**Cerebrospinal fluid polar metabolites on day 18 of induction therapy versus diagnosis in pediatric acute lymphoblastic leukemia**

Cerebrospinal fluid from children with acute lymphoblastic leukemia was collected at diagnosis and again on day 18 of induction, the intensive first phase of systemic and intrathecal chemotherapy that includes pegylated asparaginase. Asparaginase hydrolyses asparagine to aspartate, starving leukemic blasts that make little of their own. Polar metabolites were measured by targeted HILIC LC-MS.

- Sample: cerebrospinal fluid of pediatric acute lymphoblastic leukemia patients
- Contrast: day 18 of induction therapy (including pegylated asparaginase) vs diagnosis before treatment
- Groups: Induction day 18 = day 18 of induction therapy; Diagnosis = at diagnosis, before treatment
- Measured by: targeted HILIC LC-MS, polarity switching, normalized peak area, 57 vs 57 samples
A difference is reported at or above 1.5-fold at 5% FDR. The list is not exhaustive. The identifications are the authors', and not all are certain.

Of 88 compounds compared, 8 were higher and 7 lower in “Induction day 18” than in “Diagnosis”.

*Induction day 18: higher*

| metabolite | fold | replicates agreeing | q |
| --- | --- | --- | --- |
| Pipecolic acid | 3.1x | 55/57 | 2e-17 |
| Phosphoenolpyruvic acid | 2.1x | 43/45 | 7e-09 |
| CAR 3:0 | 1.9x | 56/57 | 1e-14 |
| 3-Phosphoglyceric acid | 1.7x | 51/57 | 7e-10 |
| Nicotinamide | 1.7x | 49/57 | 0.0002 |
| 2-Aminobutyric acid | 1.7x | 50/55 | 3e-09 |
| Phosphocreatine | 1.7x | 55/57 | 1e-10 |
| CAR 4:0 | 1.5x | 49/57 | 8e-08 |

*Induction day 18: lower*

| name | fold | replicates agreeing | q |
| --- | --- | --- | --- |
| Asparagine | 7.2x | 56/57 | 1e-21 |
| Asymmetric dimethylarginine | 2.1x | 37/42 | 4e-08 |
| Pseudouridine | 1.7x | 35/35 | 3e-08 |
| Taurine | 1.6x | 54/57 | 4e-14 |
| Saccharopine | 1.6x | 38/46 | 0.0004 |
| Xanthine | 1.6x | 47/57 | 3e-05 |
| Glycerophosphocholine | 1.5x | 41/56 | 0.006 |

Asparagine shows the largest drop, the expected effect of asparaginase. Short-chain acylcarnitines, pipecolic acid and the glycolytic intermediates phosphoenolpyruvate and 3-phosphoglycerate rise.